# XP_020950538.1 – 40S ribosomal protein S9 in Sus scrofa

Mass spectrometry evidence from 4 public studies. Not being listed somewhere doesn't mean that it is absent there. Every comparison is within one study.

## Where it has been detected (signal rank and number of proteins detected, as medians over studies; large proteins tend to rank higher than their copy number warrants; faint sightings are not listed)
  muscle satellite cells | rank 160 of 2700 (1 study)
  maxillary alveolar bone | rank 280 of 430 (1 study)
  skeletal muscle (thigh) | rank 640 of 1700 (1 study)
  skeletal muscle (upper arm) | rank 660 of 1600 (1 study)
  heart | rank 810 of 1700 (1 study)
  skeletal muscle | rank 910 of 1800 (2 studies, 710 to 1100)